== RRBP1 – Ribosome-binding protein 1 in Canis lupus ==

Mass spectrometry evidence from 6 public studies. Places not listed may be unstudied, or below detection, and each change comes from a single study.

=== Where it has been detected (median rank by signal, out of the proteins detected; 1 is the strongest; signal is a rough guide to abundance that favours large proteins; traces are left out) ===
* SI-6 cells (Canis lupus familiaris with Influenza A virus)	no. 190 of 1300 (1 study)
* MDCK cells (Canis lupus familiaris with Influenza A virus)	no. 200 of 1300 (1 study)
* endothelial colony-forming cells	no. 570 of 7200 (1 study)
* mammary tumor	no. 370 of 2000 (1 study)

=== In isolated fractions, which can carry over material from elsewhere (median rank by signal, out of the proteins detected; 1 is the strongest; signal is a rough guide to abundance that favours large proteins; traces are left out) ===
* adipose-derived mesenchymal stem cells, culture medium	no. 54 of 770 (1 study)
* duodenum, mucus	no. 580 of 3300 (1 study)
* distal colon, mucus	no. 630 of 3600 (1 study)
* jejunum, mucus	no. 640 of 3500 (1 study)
* proximal colon, mucus	no. 650 of 3200 (1 study)
* ileum, mucus	no. 900 of 3100 (1 study)

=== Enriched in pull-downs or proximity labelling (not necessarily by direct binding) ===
* OSBP-TurboID vs wild-type cells without TurboID, in streptavidin pull-downs from canine MDCK cells stably expressing OSBP-TurboID-HA vs streptavidin pull-downs from wild-type canine MDCK cells without TurboID: 8.3-fold (n=3)